**atp15, Putative ATP synthase subunit epsilon, mitochondrial, Schizosaccharomyces pombe**

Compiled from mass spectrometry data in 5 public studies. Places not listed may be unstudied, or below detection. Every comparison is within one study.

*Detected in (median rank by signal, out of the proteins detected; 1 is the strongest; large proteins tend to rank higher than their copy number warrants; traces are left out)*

* cultured cells: no. 1300 of 2400 (3 studies, 950 to 1400)

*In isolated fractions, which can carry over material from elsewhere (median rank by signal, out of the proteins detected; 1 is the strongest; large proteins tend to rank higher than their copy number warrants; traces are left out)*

* cultured cells, culture medium: no. 540 of 2800 (1 study)

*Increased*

* phosphate-free medium for 4 h vs before starvation [Schizosaccharomyces pombe whole-cell lysates]: 1.3x
* phosphate-free medium for 8 h vs before starvation [Schizosaccharomyces pombe whole-cell lysates]: 1.8x
* phosphate-free medium for 12 h vs before starvation [Schizosaccharomyces pombe whole-cell lysates]: 1.9x
* phosphate-free medium for 24 h vs before starvation [Schizosaccharomyces pombe whole-cell lysates]: 2.3x

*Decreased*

* phosphate starvation for 12 h vs phosphate-replete medium [culture medium of Schizosaccharomyces pombe cells grown in defined synthetic medium for 12 h]: 1.9x (n=3)